Title: Mouse gastrocnemius muscle metabolites under pentobarbital anesthesia versus after cervical dislocation

Fasted adult male C57BL/6J mice were either anesthetized with pentobarbital, a barbiturate that enhances GABA-A receptor signalling, while gastrocnemius muscle was removed, or killed by cervical dislocation before dissection. Tissue was frozen within minutes, and polar metabolites were measured by HILIC LC-MS in negative mode.

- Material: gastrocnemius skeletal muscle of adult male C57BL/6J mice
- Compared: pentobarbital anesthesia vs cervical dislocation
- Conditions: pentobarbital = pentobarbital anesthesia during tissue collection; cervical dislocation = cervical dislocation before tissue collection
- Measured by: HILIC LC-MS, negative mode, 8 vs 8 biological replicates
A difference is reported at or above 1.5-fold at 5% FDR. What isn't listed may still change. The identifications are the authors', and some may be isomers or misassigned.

Of 64 compounds compared, 2 were higher and 6 lower in “pentobarbital” than in “cervical dislocation”.

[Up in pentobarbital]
- Citric acid — 2.1-fold
- Phosphocreatine — 1.7-fold

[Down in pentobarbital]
- Succinic acid — 5.1-fold
- Glycerol 3-phosphate — 4.6-fold
- Hexose phosphate — 4.2-fold
- Lactic acid — 3.1-fold
- Alanine — 1.7-fold
- ADP — 1.5-fold

Succinate, glycerol 3-phosphate, hexose phosphate and lactate are lower and citrate and phosphocreatine higher under pentobarbital. The same pattern appears with the other live-anesthesia methods, so it mainly reflects ischemia after dislocation.